## ZMO0659, HAD-superfamily subfamily IB hydrolase, TIGR01490, Zymomonas mobilis

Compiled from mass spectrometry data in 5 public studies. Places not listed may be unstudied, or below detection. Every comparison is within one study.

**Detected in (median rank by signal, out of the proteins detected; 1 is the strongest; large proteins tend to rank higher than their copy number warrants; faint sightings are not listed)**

- cultured cells [#1100 of 1600 (4 studies, 960 to 1200)]

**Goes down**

- aerobic vs anaerobic growth, rich medium, growth phase — Zymomonas mobilis ZM4 cells grown in rich medium with glucose — 2.6-fold (n=3)
- aerobic vs anaerobic growth, rich medium, stationary phase — Zymomonas mobilis ZM4 cells grown in rich medium with glucose — quantified only in RMG anaerobic stationary (n=3)